Title: PC O-18:1_16:0

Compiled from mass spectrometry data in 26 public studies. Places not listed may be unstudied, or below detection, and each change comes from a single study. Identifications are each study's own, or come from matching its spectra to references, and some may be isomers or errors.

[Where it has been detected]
- liver (Mus musculus)	3 studies
- left ventricle (Homo sapiens)	2 studies
- MIA PaCa-2 cells (Homo sapiens)	2 studies
- PANC-1 cells (Homo sapiens)	2 studies
- heart (Mus musculus)	2 studies
- brain (Mus musculus)	2 studies
- 1771 cells (Canis lupus familiaris)	1 study
- 17CM98 cells (Canis lupus familiaris)	1 study
- Abram cells (Canis lupus familiaris)	1 study
- Angus cells (Canis lupus familiaris)	1 study
- Bliley cells (Canis lupus familiaris)	1 study
- C2 cells (Canis lupus familiaris)	1 study
- CML10C2 cells (Canis lupus familiaris)	1 study
- CML6M cells (Canis lupus familiaris)	1 study
- CMT12 cells (Canis lupus familiaris)	1 study
- CMT27 cells (Canis lupus familiaris)	1 study
- CTAC cells (Canis lupus familiaris)	1 study
- Cindy-HSA cells (Canis lupus familiaris)	1 study
- D17 cells (Canis lupus familiaris)	1 study
- DH82 cells (Canis lupus familiaris)	1 study
- Den-HSA cells (Canis lupus familiaris)	1 study
- Gracie cells (Canis lupus familiaris)	1 study
- HMPOS cells (Canis lupus familiaris)	1 study
- Jones cells (Canis lupus familiaris)	1 study
- Kinsey cells (Canis lupus familiaris)	1 study
- McKinley cells (Canis lupus familiaris)	1 study
- Moresco cells (Canis lupus familiaris)	1 study
- Nike cells (Canis lupus familiaris)	1 study
- OS24 cells (Canis lupus familiaris)	1 study
- OSA8 cells (Canis lupus familiaris)	1 study
- PARKS cells (Canis lupus familiaris)	1 study
- SB cells (Canis lupus familiaris)	1 study
- STSA-1 cells (Canis lupus familiaris)	1 study
- Tyler1 cells (Canis lupus familiaris)	1 study
- Tyler2 cells (Canis lupus familiaris)	1 study
- Yamane cells (Canis lupus familiaris)	1 study
- whole body (Haemonchus contortus)	1 study
- tongue (Homo sapiens)	1 study
- bone (Homo sapiens)	1 study
- A375 cells (Homo sapiens)	1 study
- A549 cells (Homo sapiens)	1 study
- A549 cells (Homo sapiens with Rickettsia parkeri)	1 study
- dorsolateral prefrontal cortex (Homo sapiens)	1 study
- C2C12 cells (Mus musculus)	1 study
- adrenal gland (Mus musculus)	1 study
- brown adipose tissue (Mus musculus)	1 study
- ear skin (Mus musculus)	1 study
- eye (Mus musculus)	1 study
- kidney (Mus musculus)	1 study
- skeletal muscle (Mus musculus)	1 study
- small intestine (Mus musculus)	1 study
- white adipose tissue (Mus musculus)	1 study
- retina (Mus musculus)	1 study
- lung (Mus musculus)	1 study
- lung (Mus musculus with Mycobacterium tuberculosis)	1 study
- inguinal adipose tissue (Mus musculus)	1 study
- perigonadal adipose tissue (Mus musculus)	1 study
- liver tumor (Mus musculus)	1 study
- bone marrow-derived macrophages (Mus musculus)	1 study
- cultured cells (Mycoplasma mycoides)	1 study
- blood serum (Rattus norvegicus)	1 study
- gastrocnemius muscle (Rattus norvegicus)	1 study
- kidney (Rattus norvegicus)	1 study
- lung (Rattus norvegicus)	1 study
- liver (Rattus norvegicus)	1 study
- brown adipose tissue (Rattus norvegicus)	1 study
- blood plasma (Rattus norvegicus)	1 study
- optic chiasm (Xenopus laevis)	1 study
- optic tectum (Xenopus laevis)	1 study

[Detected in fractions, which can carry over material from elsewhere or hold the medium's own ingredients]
- heart, mitochondria (Mus musculus)	1 study

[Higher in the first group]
- ranolazine vs no ranolazine, in vemurafenib-resistant cells — human A375 melanoma cells — 4.7x (n=4)
- 4 weeks after Mycobacterium tuberculosis infection vs uninfected — lung of adult female BALB/c mice — 1.5x (n=6)
- 12 weeks after Mycobacterium tuberculosis infection vs uninfected — lung of adult female BALB/c mice — 1.7x (n=5)

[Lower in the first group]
- vemurafenib-resistant vs parental — human A375 melanoma cells — 2.4x (n=4)
- skeletonised bone after 219-872 days outdoors vs fresh bone before placement — anterior midshaft tibial cortical bone of human female body donors — 12x (n=4)
- LPS plus IFNγ vs untreated — bone marrow-derived macrophages from mice — 1.7x (n=4)